# Free amino acids and related metabolites in mouse gastrocnemius muscle

Gastrocnemius muscle from control mice carrying floxed insulin receptor and/or IGF-1 receptor alleles without Cre, given saline vehicle, was analysed by targeted LC-MS/MS for free amino acids and related small amines. These mice are the reference group for studies of muscle insulin resistance.

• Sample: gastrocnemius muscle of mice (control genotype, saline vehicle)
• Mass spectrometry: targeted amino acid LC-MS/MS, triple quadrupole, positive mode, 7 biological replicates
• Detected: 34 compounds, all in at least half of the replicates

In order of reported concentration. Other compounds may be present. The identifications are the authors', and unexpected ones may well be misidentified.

• Taurine
• Glycine
• Carnosine
• Alanine
• Anserine
• Glutamine
• Lysine
• Glutamic acid
• Hydroxyproline
• Serine
• Arginine
• Threonine
• Citrulline
• Aspartic acid
• Histidine
• Valine
• Tyrosine
• Leucine
• Asparagine
• Phenylalanine
• Methionine
• Isoleucine
• Ornithine
• Ethanolamine
• Tryptophan
• beta-Alanine
• Phosphoethanolamine
• Sarcosine
• Cystine
• 2-Aminoadipic acid
• 2-Aminobutyric acid
• Cystathionine
• 3-Methylhistidine
• Hydroxylysine

Taurine dominates the free pool, as is typical of skeletal muscle. The histidine dipeptides carnosine and anserine rank near glycine, alanine and glutamine, in keeping with their role as major intracellular buffers in fast-twitch muscle.